Phosphoproteome of rat L6 myotubes treated with 2,4-dinitrophenol (rows 1–293 of 879)

Differentiated rat L6 myotubes were treated with 2,4-dinitrophenol (DNP) as part of a screen of compounds that mimic aspects of exercise signalling. DNP is a protonophore that uncouples oxidative phosphorylation, depleting ATP and activating energy-stress pathways such as AMPK. Phosphopeptides enriched from whole-cell lysates were compared with those of untreated myotubes by label-free mass spectrometry.

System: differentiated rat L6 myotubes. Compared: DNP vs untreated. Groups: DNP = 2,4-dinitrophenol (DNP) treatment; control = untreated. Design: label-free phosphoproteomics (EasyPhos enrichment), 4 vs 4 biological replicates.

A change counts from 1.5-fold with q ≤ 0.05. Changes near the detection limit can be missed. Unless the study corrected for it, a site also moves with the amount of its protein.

Of 9310 phosphorylation sites compared, 482 were higher and 397 lower in “DNP” than in “control”.

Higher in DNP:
Symbol	Residue	Accession	Description	Fold	Replicates agreeing
Ubap2l	S859	A0A0G2JYC6		28-fold	4/4
Ranbp2	S2405	D4A054	E3 SUMO-protein ligase RanBP2	27-fold	4/4
Slc12a2	S73	E9PTX9	Solute carrier family 12 member 2	26-fold	3/3
Cacnb1	S190	P54283	Voltage-dependent L-type calcium channel subunit beta-1	25-fold	4/4
Snx16	S298	P57769	Sorting nexin-16	22-fold	4/4
Gps1	S463	P97834	COP9 signalosome complex subunit 1	18-fold	4/4
Ube2m	S28	D3ZNQ6		16-fold	3/3
Numa1	S1760	F1LW91	Nuclear mitotic apparatus protein 1	16-fold	4/4
Ehbp1l1	S1363	A0A0G2K6R8	EH domain binding protein 1-like 1	14-fold	4/4
Arfip1	S39	Q9JHU5	Arfaptin-1	13-fold	4/4
Snx17	S440	Q6AYS6	Sorting nexin-17	12-fold	4/4
Snx17	S437	Q6AYS6	Sorting nexin-17	12-fold	4/4
Tcp11l2	S26 and/or S29	Q568Z0	T-complex protein 11-like protein 2	12-fold	4/4
Tns1	Y975	F1LN42	Tensin 1	12-fold	3/3
Golga4	S124	Q5U4E6	Golgin subfamily A member 4	12-fold	4/4
Golga4	S121	Q5U4E6	Golgin subfamily A member 4	12-fold	4/4
Bcar3	S338	D3ZAZ5	Breast cancer anti-estrogen resistance protein 3 homolog	12-fold	2/2
Akt1s1	S203	D3ZH75	AKT1 substrate 1	12-fold	3/3
Osbpl9	S164	A0A0G2K9H3	Oxysterol-binding protein	12-fold	4/4
Arhgap35	S773	P81128	Rho GTPase-activating protein 35	12-fold	4/4
Tns1	S985	F1LN42	Tensin 1	12-fold	4/4
Tns1	S982	F1LN42	Tensin 1	12-fold	4/4
Carhsp1	T50	Q9WU49	Calcium-regulated heat stable protein 1	11-fold	4/4
Rab11fip5	S139	A0A0G2K1W1	Rab11 family-interacting protein 5	11-fold	4/4
Usp2	S143	Q5U349	Ubiquitin carboxyl-terminal hydrolase 2	11-fold	4/4
Arhgap35	S770	P81128	Rho GTPase-activating protein 35	11-fold	4/4
Mtfr1l	S107	Q5XII9	Mitochondrial fission regulator 1-like	10-fold	4/4
Cep43	S213 and/or S216	Q4V7C1	Centrosomal protein 43	10-fold	4/4
Tomm20	S135	Q62760	Mitochondrial import receptor subunit TOM20 homolog	10-fold	4/4
Aak1	S847	P0C1X8	AP2-associated protein kinase 1	9.9-fold	4/4
Osbpl9	S161	A0A0G2K9H3	Oxysterol-binding protein	9.9-fold	4/4
Gps1	T459	P97834	COP9 signalosome complex subunit 1	9.6-fold	4/4
Macf1	S1578	D3ZHV2	Microtubule-actin cross-linking factor 1	9.3-fold	4/4
Map4k4	S964	A0A0G2K7W4	non-specific serine/threonine protein kinase	9.1-fold	4/4
Prkaa1	S527	P54645	5'-AMP-activated protein kinase catalytic subunit alpha-1	9-fold	4/4
Usp32	S1193	D3ZBB7	Ubiquitin carboxyl-terminal hydrolase	8.9-fold	4/4
Aak1	S851	P0C1X8	AP2-associated protein kinase 1	8.8-fold	2/2
Tns1	S886	F1LN42	Tensin 1	8.7-fold	4/4
Mtor	S1261	P42346	Serine/threonine-protein kinase mTOR	8.6-fold	3/3
Stim1	S257	P84903	Stromal interaction molecule 1	8.5-fold	4/4
Slc4a2	S229	P23347	Anion exchange protein 2	8.5-fold	4/4
Tanc1	S1671	Q6F6B3	Protein TANC1	8.3-fold	4/4
Tanc1	S1668	Q6F6B3	Protein TANC1	8.2-fold	4/4
Map4k4	S961	A0A0G2K7W4	non-specific serine/threonine protein kinase	8.1-fold	4/4
Spry2	S11	Q5HZA2	Protein sprouty homolog 2	7.9-fold	2/2
Kif5b	S945	Q2PQA9	Kinesin-1 heavy chain	7.9-fold	4/4
Fsip2	S4122	A0A0G2K296	Fibrous sheath-interacting protein 2	7.8-fold	4/4
Tomm20	S138	Q62760	Mitochondrial import receptor subunit TOM20 homolog	7.8-fold	4/4
Coro7	S462	O35828	Coronin-7	7.8-fold	4/4
Cacnb1	S193	P54283	Voltage-dependent L-type calcium channel subunit beta-1	7.7-fold	4/4
Acap2	S573	Q5FVC7	Arf-GAP with coiled-coil, ANK repeat and PH domain-containing protein 2	7.5-fold	2/2
CEFIP	S879	M0RD54	Cardiac-enriched FHL2-interacting protein	7.4-fold	4/4
Ripk2	S530	G3V783	Receptor-interacting serine/threonine-protein kinase 2	7.4-fold	4/4
Rragc	S381	Q0D2L6	Ras-related GTP-binding protein	7.2-fold	4/4
Myo18a	S1057	D3ZFD0	Unconventional myosin-XVIIIa	7.2-fold	3/3
Myo18a	S1060	D3ZFD0	Unconventional myosin-XVIIIa	7.2-fold	3/3
Osbpl11	S21	B5DF74	Oxysterol-binding protein	7.2-fold	4/4
Pdxdc1	S563	A0A0G2K7V9	Pyridoxal-dependent decarboxylase domain-containing protein 1	7.1-fold	4/4
Rragc	S384	Q0D2L6	Ras-related GTP-binding protein	7.1-fold	4/4
Rab11fip5	S136	A0A0G2K1W1	Rab11 family-interacting protein 5	7.1-fold	4/4
CEFIP	S882	M0RD54	Cardiac-enriched FHL2-interacting protein	6.9-fold	4/4
Ndrg2	S335	Q8VBU2	Protein NDRG2	6.8-fold	4/4
Numa1	S1763	F1LW91	Nuclear mitotic apparatus protein 1	6.8-fold	4/4
Tns1	S971	F1LN42	Tensin 1	6.8-fold	4/4
Ostm1	S329	Q4QQU9	Osteoclastogenesis associated transmembrane protein 1	6.7-fold	4/4
Acap2	S576	Q5FVC7	Arf-GAP with coiled-coil, ANK repeat and PH domain-containing protein 2	6.7-fold	4/4
Trak1	S202	D4ACC5	Trafficking kinesin protein 1	6.6-fold	3/3
Rab11fip5	S333	A0A0G2K1W1	Rab11 family-interacting protein 5	6.6-fold	4/4
Map4	T899	Q5M7W5	Microtubule-associated protein 4	6.5-fold	4/4
Ehbp1l1	S893	A0A0G2K6R8	EH domain binding protein 1-like 1	6.5-fold	3/3
Nav2	S1861	A0A0G2K833	Neuron navigator 2	6.5-fold	4/4
Ahnak	S111	A0A0G2JUA5	AHNAK nucleoprotein	6.4-fold	4/4
Rufy1	S475	F1LR42	RUN and FYVE domain-containing protein 1	6.4-fold	3/3
Svil	S961	F1M155	Supervillin	6.3-fold	2/2
Crtc2	S611	Q3LRZ1	CREB-regulated transcription coactivator 2	6.2-fold	4/4
Klc2	S608	B2GV74	Kinesin light chain	6.2-fold	4/4
Akap13	S1450	F1M3G7	A-kinase anchor protein 13	6.2-fold	3/3
Nav2	S565	A0A0G2K833	Neuron navigator 2	6.2-fold	4/4
Flnc	S2625	D3ZHA0	Filamin-C	6.1-fold	4/4
Klc2	S611	B2GV74	Kinesin light chain	6.1-fold	3/3
Pnpla2	S422	P0C548	Patatin-like phospholipase domain-containing protein 2	6-fold	4/4
Fbxo30	S382	Q5XI67	F-box only protein 30	6-fold	4/4
Coro7	S459	O35828	Coronin-7	6-fold	4/4
Tns1	S949	F1LN42	Tensin 1	5.9-fold	4/4
Ahnak	S1319	A0A0G2JUA5	AHNAK nucleoprotein	5.9-fold	4/4
Eef2	T54	P05197	Elongation factor 2	5.9-fold	4/4
Stx8	S102	Q9Z2Q7	Syntaxin-8	5.8-fold	4/4
Srgap3	S410 and/or S413	F1M5M9	SLIT-ROBO Rho GTPase-activating protein 3	5.8-fold	4/4
Ubp1	S51 and/or S54	D4A030	Upstream binding protein 1	5.8-fold	4/4
LOC100909715	S67	D4A3X1		5.8-fold	4/4
Prkab2	S107	Q9QZH4	5'-AMP-activated protein kinase subunit beta-2	5.7-fold	4/4
Cdk16	S120	A0A140UHY2		5.7-fold	4/4
Clcn7	S47	P51799	H(+)/Cl(-) exchange transporter 7	5.6-fold	4/4
Phka1	S974	Q64649	Phosphorylase b kinase regulatory subunit alpha, skeletal muscle isoform	5.6-fold	4/4
Kcnq5	S562	F1LSD6	Potassium voltage-gated channel subfamily Q member 5	5.6-fold	3/3
AABR07034438.1	S206	D3ZCR9	UBX domain-containing protein 7	5.5-fold	4/4
Cdk16	S118	A0A140UHY2		5.4-fold	4/4
Rapgef1	S326	F1M8L9	CRK SH3-binding GNRP	5.4-fold	4/4
Ehbp1l1	S1322	A0A0G2K6R8	EH domain binding protein 1-like 1	5.4-fold	4/4
Ralgapa1	S342 and/or S345	O55007	Ral GTPase-activating protein subunit alpha-1	5.4-fold	4/4
Myo18a	S72	D3ZFD0	Unconventional myosin-XVIIIa	5.3-fold	4/4
Mtdh	S250	Q9Z1W6	Protein LYRIC	5.3-fold	4/4
Sh3pxd2a	S670	D3ZMW5		5.3-fold	4/4
Optn	S346	Q8R5M4	Optineurin	5.2-fold	4/4
Trak1	S199	D4ACC5	Trafficking kinesin protein 1	5.1-fold	4/4
Stim2	S658	D4A5X1	Stromal interaction molecule 2	5.1-fold	4/4
Nek9	S734	A0A0G2K8N9	non-specific serine/threonine protein kinase	5-fold	4/4
Rabep1	S416	O35550	Rab GTPase-binding effector protein 1	5-fold	4/4
Fam120a	S415	D4AB03	Family with sequence similarity 120 member A	5-fold	4/4
Clip2/Clip1	S353	O55156	CAP-Gly domain-containing linker protein 2	5-fold	4/4
Vps13c	S735	D4A4K4	Vacuolar protein sorting 13 homolog C	4.9-fold	4/4
Akap6	S562	Q9WVC7	A-kinase anchor protein 6	4.8-fold	3/3
Atp2b1	S1139	P11505	Plasma membrane calcium-transporting ATPase 1	4.7-fold	4/4
Fam76b	S160	D3Z8B9	Protein FAM76B	4.7-fold	4/4
Spag9	S242	E9PSJ4	C-Jun-amino-terminal kinase-interacting protein 4	4.7-fold	4/4
Flrt2	S651	D3ZTV3	Leucine-rich repeat transmembrane protein FLRT2	4.7-fold	4/4
Vps26b	S304	B1WBS4	VPS26 retromer complex component B	4.6-fold	4/4
Arpp19	S104	Q712U5	cAMP-regulated phosphoprotein 19	4.6-fold	4/4

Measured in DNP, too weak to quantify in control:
Gene name	Residue	Accession	Protein name	Replicates detected
Marcks	S26	P30009	Myristoylated alanine-rich C-kinase substrate	4/4
Srrm1	T763	B2RYB3	Serine/arginine repetitive matrix protein 1	4/4
Dmxl2	S934	F1M3W5	Dmx-like 2	4/4
Dmxl2	S931	F1M3W5	Dmx-like 2	4/4
Pard3	S156	Q9Z340	Partitioning defective 3 homolog	4/4
Slc4a7	S329	Q9R1N3	Sodium bicarbonate cotransporter 3	4/4
Chd4	T1542	E9PU01	Chromodomain-helicase-DNA-binding protein 4	4/4
Rab13	S185	P35286	Ras-related protein Rab-13	4/4
Dmxl2	S937	F1M3W5	Dmx-like 2	4/4
Rab11fip5	S1084	A0A0G2K1W1	Rab11 family-interacting protein 5	4/4
Rc3h2	S980 and/or S981	A0A0G2K9L3	RING-type E3 ubiquitin transferase	4/4
Arfip1	S36	Q9JHU5	Arfaptin-1	4/4
Slc4a7	S386	Q9R1N3	Sodium bicarbonate cotransporter 3	4/4
Fnip1	S194 and/or S195	F1LUD4	Folliculin interacting protein 1	4/4
Akap13	S770	F1M3G7	A-kinase anchor protein 13	4/4
Kif1b	S1605	O88658	Kinesin-like protein KIF1B	4/4
Srrm1	S530	B2RYB3	Serine/arginine repetitive matrix protein 1	4/4
Dop1b	S588	A0A0G2JXD9	DOP1 leucine zipper like protein B	4/4
Ahnak	S5097	A0A0G2JUA5	AHNAK nucleoprotein	4/4
Slc4a7	S262 and/or S265	Q9R1N3	Sodium bicarbonate cotransporter 3	4/4
Mast3	S715 and/or S716	D3ZL30	non-specific serine/threonine protein kinase	4/4
Snx16	S299	P57769	Sorting nexin-16	4/4
Lamtor1	S63	Q6P791	Ragulator complex protein LAMTOR1	4/4
Lrba	S831	F1LZG6	Lipopolysaccharide-responsive and beige-like anchor protein	4/4
Numa1	S1751	F1LW91	Nuclear mitotic apparatus protein 1	4/4
Otud7b	S108	D3ZH40		4/4
Naca	S332	M0R9L0	Nascent polypeptide associated complex subunit alpha	4/4
Phldb1	S428	Q63312	Pleckstrin homology-like domain family B member 1	4/4
Srsf4	S400	G3V798	Serine and arginine rich splicing factor 4	4/4
Mast2	S1192	D3ZAR2		4/4
Cobl	S242	D3ZUI5	Protein cordon-bleu	4/4
Pan3	S42	D4ADM2	PAB-dependent poly(A)-specific ribonuclease subunit PAN3	4/4
Svil	S345	F1M155	Supervillin	4/4
Mapk6	S386 and/or T389	P27704	Mitogen-activated protein kinase 6	4/4
Arfip1	S44	Q9JHU5	Arfaptin-1	4/4
Dennd4c	S1337	A0A0G2K089	DENN domain containing 4C	4/4
Rabgap1	S56	D3ZX42	RAB GTPase activating protein 1	4/4
Rab11fip5	S807	A0A0G2K1W1	Rab11 family-interacting protein 5	4/4
Atf6	S82	G3V909	Cyclic AMP-dependent transcription factor ATF-6 alpha	4/4
Igfbp5	S115	P24594	Insulin-like growth factor-binding protein 5	4/4
Otud7b	S104	D3ZH40		4/4
Rab11fip5	S188	A0A0G2K1W1	Rab11 family-interacting protein 5	4/4
Agfg1	S298	Q4KLH5	Arf-GAP domain and FG repeat-containing protein 1	4/4
C2cd2l	S470	Q5U2P5	RCG58016	4/4
Tecpr2	S777	D4A6U4	Tectonin beta-propeller repeat containing 2	4/4
C8h15orf39	T217	D4A2S6	Similar to human chromosome 15 open reading frame 39	4/4
Snap29	S163	Q9Z2P6	Synaptosomal-associated protein 29	4/4
Ppp3ca	S492	P63329	Protein phosphatase 3 catalytic subunit alpha	4/4
Cap2	S262	P52481	Adenylyl cyclase-associated protein 2	4/4
Sec14l1	S202	D3ZKG3	SEC14-like lipid binding 1	4/4
Stim2	S665	D4A5X1	Stromal interaction molecule 2	4/4
Ahnak	S4442	A0A0G2JUA5	AHNAK nucleoprotein	4/4
Akap9	S2759	F1LPB4	A-kinase anchoring protein 9	4/4
Slc4a7	S276	Q9R1N3	Sodium bicarbonate cotransporter 3	4/4
Slc4a7	S271	Q9R1N3	Sodium bicarbonate cotransporter 3	4/4
Naca	S529	M0R9L0	Nascent polypeptide associated complex subunit alpha	4/4
Reps1	S220 and/or S221	A0A0G2JZY3	RALBP1 associated Eps domain containing 1	4/4

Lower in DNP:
Symbol	Site	Accession	Description	Fold	Replicates agreeing
Lmod2	S398	A1A5Q0	Leiomodin-2	21-fold	4/4
Srpk3	S355	A0A0G2KAH6	non-specific serine/threonine protein kinase	19-fold	3/3
Cmtr1	S30	Q5U2Z5	Cap-specific mRNA (nucleoside-2'-O-)-methyltransferase 1	14-fold	2/2
Lmod2	S394	A1A5Q0	Leiomodin-2	13-fold	3/3
Des	S25 and/or S28	P48675	Desmin	12-fold	4/4
Fhip1b	S530	Q66H54	FHF complex subunit HOOK-interacting protein 1B	12-fold	2/2
Nes	T385	P21263	Nestin	11-fold	4/4
Lmod2	T390	A1A5Q0	Leiomodin-2	10-fold	3/3
Acin1	S584	E9PST5	Apoptotic chromatin condensation inducer in the nucleus	9.3-fold	3/3
Rprd2	S590	A0A0G2JTD1	Regulation of nuclear pre-mRNA domain containing 2	8.7-fold	4/4
Dock6	S883	A0A0G2KAH4	Dedicator of cytokinesis 6	8.6-fold	2/2
Mustn1	T6	Q80XX4	Musculoskeletal embryonic nuclear protein 1	8.2-fold	4/4
Eef2k	S70	P70531	Eukaryotic elongation factor 2 kinase	8.1-fold	4/4
Eef2k	S73	P70531	Eukaryotic elongation factor 2 kinase	7.5-fold	4/4
Srp72	S178	B0BND9	Signal recognition particle subunit SRP72	6.9-fold	3/3
Lmod2	S192	A1A5Q0	Leiomodin-2	6.8-fold	3/3
Q5RKH3	S147	Q5RKH3	Uncharacterized protein KIAA1143 homolog	6.8-fold	3/3
Fhip1b	S543	Q66H54	FHF complex subunit HOOK-interacting protein 1B	6.7-fold	4/4
Eif4enif1	T769	D4ACF1	Eukaryotic translation initiation factor 4E nuclear import factor 1	6.1-fold	3/3
Fhip1b	S547	Q66H54	FHF complex subunit HOOK-interacting protein 1B	6-fold	3/3
Cacnb1	S44	P54283	Voltage-dependent L-type calcium channel subunit beta-1	6-fold	4/4
Nr3c1	S527	P06536	Glucocorticoid receptor	5.9-fold	4/4
Saysd1	S22	D3ZQ21		5.9-fold	4/4
Rab11fip5	S339	A0A0G2K1W1	Rab11 family-interacting protein 5	5.8-fold	4/4
Arpp21	S408	D3ZQR3	cAMP regulated phosphoprotein 21	5.8-fold	4/4
Samd4b	S271	D4A769	Sterile alpha motif domain containing 4B	5.6-fold	2/2
Camk2d	S315 and/or S319	P15791	Calcium/calmodulin-dependent protein kinase type II subunit delta	5.5-fold	4/4
Fhip1b	S537	Q66H54	FHF complex subunit HOOK-interacting protein 1B	5.4-fold	3/3
Mustn1	S2	Q80XX4	Musculoskeletal embryonic nuclear protein 1	5.4-fold	4/4
Bclaf1	S422	B1WC16	BCL2-associated transcription factor 1, isoform CRA_a	5.3-fold	2/2
Peak1	S822	D4A563	Inactive tyrosine-protein kinase PEAK1	5.3-fold	3/3
Wfs1	S32	E9PT53	Wolframin ER transmembrane glycoprotein	5.3-fold	2/2
Ahnak2	S5285	F1LUD3		5.2-fold	4/4
Tbc1d4	S597 and/or S600	D3ZGN0	TBC1 domain family member 4	5.1-fold	4/4
Trafd1	S489	Q99MM4	TRAF-type zinc finger domain-containing protein 1	5.1-fold	3/3
Mast2	S980	D3ZAR2		5.1-fold	4/4
Uvrag	S492	D3ZKE1	UV radiation resistance associated	5-fold	4/4
Mast2	S977	D3ZAR2		4.9-fold	4/4
Cwc15	T47	Q5BJP2	Spliceosome-associated protein CWC15 homolog	4.9-fold	3/3
Elac2	S800	Q8CGS5	Zinc phosphodiesterase ELAC protein 2	4.9-fold	3/3
Myl6b	T42	D3ZHA7		4.8-fold	3/3
Uvrag	S497	D3ZKE1	UV radiation resistance associated	4.8-fold	4/4
Hnrnpm	S578	Q62826	Heterogeneous nuclear ribonucleoprotein M	4.8-fold	2/2
Rps6kb1	S447	P67999	Ribosomal protein S6 kinase beta-1	4.7-fold	4/4
Cacnb1	S186	P54283	Voltage-dependent L-type calcium channel subunit beta-1	4.7-fold	4/4
Pdha1	S293	P26284	Pyruvate dehydrogenase E1 component subunit alpha, somatic form, mitochondrial	4.7-fold	4/4
Cdkn1b	S106	O08769	Cyclin-dependent kinase inhibitor 1B	4.6-fold	3/3
Baiap2l1	S281	Q3KR97	BAR/IMD domain-containing adapter protein 2-like 1	4.6-fold	4/4
R3hdm1	S347	F1LNT3	R3H domain containing 1	4.5-fold	4/4
Uaca	S265	A0A0G2JT68	Uveal autoantigen with coiled-coil domains and ankyrin repeats	4.5-fold	4/4
Arhgef17	T696	A0A0G2JXT9	Rho guanine nucleotide exchange factor 17	4.4-fold	4/4
Vti1b	S138	P58200	Vesicle transport through interaction with t-SNAREs homolog 1B	4.4-fold	3/3
Septin9	S12	Q9QZR6	Septin-9	4.4-fold	4/4
Styxl2	S624	D3ZRM0	Serine/threonine/tyrosine interacting like 2	4.4-fold	4/4
Styxl2	S432	D3ZRM0	Serine/threonine/tyrosine interacting like 2	4.4-fold	3/3
Slain2	S59	G3V6A2	SLAIN motif family, member 2	4.4-fold	4/4
Gigyf2	S26	A0A096MKC0	GRB10 interacting GYF protein 2	4.4-fold	4/4
Mvb12a	S168	Q6P777	Multivesicular body subunit 12A	4.3-fold	4/4
Peak1	S644	D4A563	Inactive tyrosine-protein kinase PEAK1	4.3-fold	4/4
Ppp1r12b	S709	D3ZIC4	Protein phosphatase 1 regulatory subunit	4.3-fold	4/4
Pdha1	S300	P26284	Pyruvate dehydrogenase E1 component subunit alpha, somatic form, mitochondrial	4.3-fold	4/4
Gigyf2	S30	A0A096MKC0	GRB10 interacting GYF protein 2	4.3-fold	4/4
Styxl2	T627	D3ZRM0	Serine/threonine/tyrosine interacting like 2	4.2-fold	4/4
Gab1	S401	D3ZAL7	GRB2-associated binding protein 1	4.2-fold	3/3
Hdac6	S940	A0A8I6GM68	Protein deacetylase HDAC6	4.2-fold	2/2
Peak1	S639	D4A563	Inactive tyrosine-protein kinase PEAK1	4.2-fold	4/4
Slain2	S63	G3V6A2	SLAIN motif family, member 2	4.2-fold	4/4
R3hdm2	S872	G3V9G7	R3H domain containing 2	4.2-fold	4/4
Arpp21	S381	D3ZQR3	cAMP regulated phosphoprotein 21	4.2-fold	3/3
Mast2	S1714	D3ZAR2		4.1-fold	2/2
Styxl2	S963	D3ZRM0	Serine/threonine/tyrosine interacting like 2	4.1-fold	4/4
Bag3	S294	Q5U2U8		4.1-fold	4/4
Svil	S86	F1M155	Supervillin	4.1-fold	3/3
Styxl2	S955	D3ZRM0	Serine/threonine/tyrosine interacting like 2	4.1-fold	4/4
Styxl2	S961	D3ZRM0	Serine/threonine/tyrosine interacting like 2	4.1-fold	4/4
Akap13	S2668	F1M3G7	A-kinase anchor protein 13	4.1-fold	3/3
Bag3	T288	Q5U2U8		4.1-fold	4/4
Obi1	S714	D3ZAB6	ORC ubiquitin ligase 1	4-fold	3/3
Mtcl1	T1335	D4A5D4	Microtubule crosslinking factor 1	3.9-fold	4/4
Ptpn12	S448	G3V7Q4	Protein-tyrosine-phosphatase	3.9-fold	4/4
Hspb8	S24	Q9EPX0	Heat shock protein beta-8	3.9-fold	2/2
CEFIP	S1200	M0RD54	Cardiac-enriched FHL2-interacting protein	3.9-fold	4/4
Limd1	S304	B5DEH0	LIM domain-containing protein 1	3.9-fold	3/3
Fgd6	S227	A0A0G2K7L6	FYVE, RhoGEF and PH domain containing 6	3.9-fold	3/3
Spire1	S671	D3ZEX7	Spire-type actin nucleation factor 1	3.9-fold	3/3
Tjp1	S212	A0A0G2K2P5	Tight junction protein ZO-1	3.8-fold	4/4
Speg	S2114	Q63638	Striated muscle-specific serine/threonine-protein kinase	3.8-fold	4/4
R3hdm1	S1005	F1LNT3	R3H domain containing 1	3.8-fold	4/4
Ptpn21	T578	Q62728	Tyrosine-protein phosphatase non-receptor type 21	3.8-fold	4/4
Speg	S2042	Q63638	Striated muscle-specific serine/threonine-protein kinase	3.8-fold	3/3
Hivep2	S169	Q00900	Human immunodeficiency virus type I enhancer-binding protein 2 homolog	3.7-fold	2/2
Ripor1	S347	Q4FZU8	Rho family-interacting cell polarization regulator 1	3.7-fold	4/4
Fgd6	S230	A0A0G2K7L6	FYVE, RhoGEF and PH domain containing 6	3.7-fold	4/4
Epb41l2	S87	D3ZAY7	Erythrocyte membrane protein band 4.1-like 2	3.7-fold	4/4
Ppp2r5c	S497	D4A1A5		3.6-fold	2/2
Mtss2	S419	D4A3S6	MTSS I-BAR domain containing 2	3.6-fold	4/4
Ahnak2	S424	F1LUD3		3.6-fold	2/2
Hipk3	S771	O88850	Homeodomain-interacting protein kinase 3	3.6-fold	2/2
R3hdm2	S37	G3V9G7	R3H domain containing 2	3.5-fold	4/4
Marcksl1	S104	Q9EPH2	MARCKS-related protein	3.5-fold	4/4
Cnot2	S80	Q5PPJ8	CCR4-NOT transcription complex subunit 2	3.5-fold	4/4
R3hdm1	S337	F1LNT3	R3H domain containing 1	3.5-fold	3/3
Plec	T4033	P30427	Plectin	3.5-fold	4/4
Map7d1	S251 and/or S254	A0A8I5ZM56	MAP7 domain containing 1	3.4-fold	3/3
Arpp21	S32	D3ZQR3	cAMP regulated phosphoprotein 21	3.4-fold	2/2
R3hdm1	S111	F1LNT3	R3H domain containing 1	3.4-fold	4/4
Nav1	S1087	D4A5I4	Neuron navigator 1	3.4-fold	4/4
Mtmr2	S58	D3ZA31	Phosphatidylinositol-3,5-bisphosphate 3-phosphatase MTMR2	3.4-fold	4/4
Frmd4a	S438	A0A0G2K2R0	FERM domain containing 4A	3.4-fold	4/4
Itprid2	S90	D3ZLC3	ITPR interacting domain containing 2	3.3-fold	3/3
Akap13	S2671	F1M3G7	A-kinase anchor protein 13	3.3-fold	3/3
Numa1	S1899	F1LW91	Nuclear mitotic apparatus protein 1	3.3-fold	4/4
Gbf1	S1304	A0A0G2K3N1	Golgi brefeldin A resistant guanine nucleotide exchange factor 1	3.3-fold	4/4
Dbnl	T299	Q9JHL4	Drebrin-like protein	3.3-fold	4/4
Akap6	S447	Q9WVC7	A-kinase anchor protein 6	3.3-fold	3/3
Pdzd2	S958	Q9QZR8	PDZ domain-containing protein 2	3.3-fold	3/3
Ndrg2	T330	Q8VBU2	Protein NDRG2	3.2-fold	4/4
Dync1li2	S377	Q62698	Cytoplasmic dynein 1 light intermediate chain 2	3.1-fold	4/4

Phosphorylation fell at several sites on muscle structural and developmental proteins, including leiomodin-2, desmin, nestin and Mustn1, and at S70 and S73 of eEF2 kinase. Increases included the mTORC1 regulators AKT1S1 (PRAS40) and hamartin, the coactivator CRTC2, and many trafficking proteins.